**Helicobacter pylori rplX (Large ribosomal subunit protein uL24) [Q9ZJS3]**

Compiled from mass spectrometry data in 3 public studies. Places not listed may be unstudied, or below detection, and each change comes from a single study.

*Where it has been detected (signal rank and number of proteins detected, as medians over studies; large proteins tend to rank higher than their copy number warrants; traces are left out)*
cultured cells: rank 210 of 1100 (2 studies, 160 to 260)

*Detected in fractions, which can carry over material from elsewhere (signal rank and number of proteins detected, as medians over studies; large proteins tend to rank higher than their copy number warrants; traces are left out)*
cultured cells, shaving supernatant: rank 230 of 800 (1 study)

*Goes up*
luteolin (32 ug/ml, 24 h) vs DMSO — Helicobacter pylori ATCC 43504 cultures — 2.9× (n=3)

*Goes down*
trypsin shaving vs no trypsin, 10 min, unfixed cells — shaving supernatant of live Helicobacter pylori strain J99 cells — 1.7× (n=4)
trypsin shaving vs no trypsin, 20 min, unfixed cells — shaving supernatant of live Helicobacter pylori strain J99 cells — 2.5× (n=4)
trypsin shaving vs no trypsin, 30 min, unfixed cells — shaving supernatant of live Helicobacter pylori strain J99 cells — 3.4× (n=4)
trypsin shaving vs no trypsin, 30 min, PFA-fixed cells — shaving supernatant of live Helicobacter pylori strain J99 cells — 2.1× (n=4)

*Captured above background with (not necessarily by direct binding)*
Metro-P3 probe pull-down vs DMSO — avidin pull-downs of probe-labelled Helicobacter pylori 26695 cells — 2.5× (n=3)